# Metabolites identified in a cell pellet extract of the cyanobacterium Pleurocapsa sp. PCC 7327

Pleurocapsa species are cyanobacteria that reproduce by multiple fission into small cells called baeocytes. Strain PCC 7327 was grown in culture, and the cell pellet was extracted and analysed by reversed-phase LC-MS/MS. The extract was one of several screened for compounds binding chymotrypsin. Identifications rest on library matching of fragment spectra.

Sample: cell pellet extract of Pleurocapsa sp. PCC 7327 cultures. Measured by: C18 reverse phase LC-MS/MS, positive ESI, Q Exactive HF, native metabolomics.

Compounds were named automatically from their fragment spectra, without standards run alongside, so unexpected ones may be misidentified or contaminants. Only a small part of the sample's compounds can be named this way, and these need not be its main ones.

- Arginine
- Ergothioneine
- gamma-Glutamylmethionine
- Glu-Tyr
- Lumichrome

The list includes the dipeptides gamma-glutamylmethionine and Glu-Tyr, together with arginine and ergothioneine. It is only a small sample of what such an extract contains.